== Caenorhabditis elegans PaTched Related family (ptr-21) ==

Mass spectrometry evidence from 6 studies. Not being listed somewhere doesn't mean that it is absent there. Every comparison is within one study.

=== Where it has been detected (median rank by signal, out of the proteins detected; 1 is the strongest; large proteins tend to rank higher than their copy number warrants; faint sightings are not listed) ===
* intestine	rank 1500 of 2100 (1 study)
* whole body	rank 2700 of 5100 (2 studies, 1800 to 3600)
* whole animal	rank 3100 of 5500 (2 studies, 2700 to 3400)

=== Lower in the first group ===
* UV-B (60 mJ/cm2, 6 h) vs mock treatment — whole L1 larvae of Caenorhabditis elegans (wild type N2) — 2.1-fold (n=5)
* UV-B (60 mJ/cm2, 6 h) vs mock treatment — whole L1 larvae of Caenorhabditis elegans lin-52(n771) mutants — 2.3-fold (n=5)
* ncl-1 RNAi vs control RNAi at adult day 2 — whole adult Caenorhabditis elegans worms fed E. coli HT115 — 1.5-fold (n=5)
* adult day 12 vs adult day 2, both control RNAi — whole adult Caenorhabditis elegans worms fed E. coli HT115 — 2.8-fold (n=5)

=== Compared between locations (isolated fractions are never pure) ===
* gonad vs intestine, single-worm tissue — Caenorhabditis elegans — quantified only in intestine, 1 worm (n=6)
* gonad vs intestine, tissue pooled from five worms — Caenorhabditis elegans — quantified only in intestine, 5 worms (n=4)
* gonad vs intestine — Caenorhabditis elegans — quantified only in intestine (n=3)